# Mad2l1 Mitotic spindle assembly checkpoint protein MAD2A in Rattus norvegicus

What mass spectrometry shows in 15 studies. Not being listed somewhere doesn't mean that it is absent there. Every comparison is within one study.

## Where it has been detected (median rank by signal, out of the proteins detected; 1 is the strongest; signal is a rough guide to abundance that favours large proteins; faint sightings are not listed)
heart primordium; no. 800 of 7200 (1 study)
primitive heart tube; no. 910 of 7100 (1 study)
thymus; no. 1100 of 3800 (1 study)
RCS cells; no. 1000 of 3400 (1 study)
astrocytes; no. 1400 of 3700 (1 study)
oligodendrocyte precursor cells; no. 1300 of 3400 (1 study)
INS-1E cells; no. 1900 of 6300 (2 studies, 1700 to 2100)
NR8383 cells; no. 2700 of 6000 (1 study)
cardiomyocytes; no. 2800 of 5500 (1 study)
R28 cells; no. 2400 of 4200 (1 study)
PC12 cells; no. 2400 of 3600 (1 study)
INS-1 cells; no. 3200 of 5000 (1 study)
cultured neuronal cells; no. 4300 of 6300 (1 study)

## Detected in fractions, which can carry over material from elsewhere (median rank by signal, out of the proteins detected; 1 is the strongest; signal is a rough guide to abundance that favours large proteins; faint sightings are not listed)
INS-1E cells, cytoplasm; no. 800 of 6800 (1 study)
INS-1E cells, nucleus; no. 1200 of 9300 (1 study)

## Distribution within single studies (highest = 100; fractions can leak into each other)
fractions of INS-1E cells: cytoplasm 100, nucleus 54, whole 23, membranes 3

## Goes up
bile acid diet (1% w/w, 10 days) vs control diet, in colonic epithelial cells isolated from male Wistar Munich rats: 1.4-fold (n=5)
3 days of differentiation vs undifferentiated myoblasts, in membrane-enriched fraction of rat L6 myoblast cell line differentiated into myotubes: 1.3-fold (n=3)
7-day myotubes vs undifferentiated myoblasts, in membrane-enriched fraction of rat L6 myoblast cell line differentiated into myotubes: 1.3-fold (n=3)

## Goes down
6 days of differentiation vs undifferentiated, in primary oligodendrocyte precursor cells from neonatal rat cortex, differentiated in culture: 2.4-fold (n=2)

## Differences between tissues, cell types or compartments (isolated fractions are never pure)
cytoplasm vs total lysate, in Rattus norvegicus INS-1E cells: 3.3-fold higher (n=3)
membrane fraction vs total lysate, in Rattus norvegicus INS-1E cells: 9.6-fold lower (n=3)
nucleus vs total lysate, in Rattus norvegicus INS-1E cells: 2.3-fold higher (n=3)